# Rattus norvegicus tRNA (34-2'-O)-methyltransferase regulator WDR6 (Wdr6) [Q5XFW6]

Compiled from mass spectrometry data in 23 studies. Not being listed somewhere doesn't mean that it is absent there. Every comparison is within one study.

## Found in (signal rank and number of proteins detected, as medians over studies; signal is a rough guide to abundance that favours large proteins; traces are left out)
• heart primordium | no. 1800 of 7200 (1 study)
• primitive heart tube | no. 2000 of 7100 (1 study)
• neurointermediate lobe of pituitary | no. 2100 of 7400 (2 studies)
• oligodendrocyte precursor cells | no. 1900 of 3400 (1 study)
• PC12 cells | no. 1700 of 2700 (2 studies, 1100 to 2300)
• INS-1 832/13 cells | no. 1900 of 3200 (1 study)
• spinal cord | no. 2900 of 5500 (2 studies, 2800 to 3100)
• astrocytes | no. 2400 of 3700 (1 study)
• medial amygdala | no. 3000 of 4500 (1 study)
• liver | no. 3300 of 5600 (2 studies, 1700 to 4900)
• trigeminal ganglion | no. 3200 of 4800 (1 study)
• cultured neuronal cells | no. 3700 of 6300 (1 study)
• brain | no. 3700 of 5700 (2 studies, 2200 to 5200)
• INS-1E cells | no. 5000 of 10000 (1 study)
• left atrium | no. 3900 of 5600 (1 study)

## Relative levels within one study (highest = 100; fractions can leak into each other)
• fractions of INS-1E cells: cytoplasm 100, whole 35, nucleus 26, membranes 9

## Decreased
• angiotumoroids of primary rat breast tumor cells co-cultured with adipose-derived microvascular fragments in low-attachment culture vs spheroids of primary rat breast tumor cells grown in low-attachment culture; angiotumoroid (tumor cells plus microvascular fragments) vs tumor cell spheroid: 1.7× (n=4)
• rat INS-1E insulinoma cells; thapsigargin 200 nM (16 h) vs untreated: 1.7× (n=2)
• rat INS-1E insulinoma cells; thapsigargin 200 nM (24 h) vs untreated: 1.6× (n=2)
• rat RCS chondrosarcoma cells; Torin1 vs untreated, wild type: 1.6× (n=4)
• rat RCS chondrosarcoma cells; Torin1 vs untreated, Fam134a knockout: 1.9× (n=4)

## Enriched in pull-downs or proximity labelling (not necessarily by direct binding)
• anti-AKAP2 immunoprecipitations from primary rat cardiac fibroblasts; AKAP2 immunoprecipitation vs control IgG: quantified only in AKAP2 IP (n=3)

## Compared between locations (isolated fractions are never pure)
• Rattus norvegicus INS-1E cells; cytoplasm vs total lysate: 2.2× higher (n=3)
• Rattus norvegicus INS-1E cells; membrane fraction vs total lysate: 4.7× lower (n=3)